ube2l3b (E2 ubiquitin-conjugating enzyme) in Danio rerio [A2BIR3]

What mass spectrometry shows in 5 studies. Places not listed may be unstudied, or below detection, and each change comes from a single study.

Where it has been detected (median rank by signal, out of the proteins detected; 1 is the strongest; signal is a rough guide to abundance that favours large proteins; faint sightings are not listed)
- PAC2 cells; no. 110 of 6400 (1 study)
- endothelial cells; no. 380 of 2000 (1 study)
- testis; no. 310 of 1100 (1 study)
- eye; no. 790 of 2700 (1 study)
- larval trunk; no. 3700 of 5700 (1 study)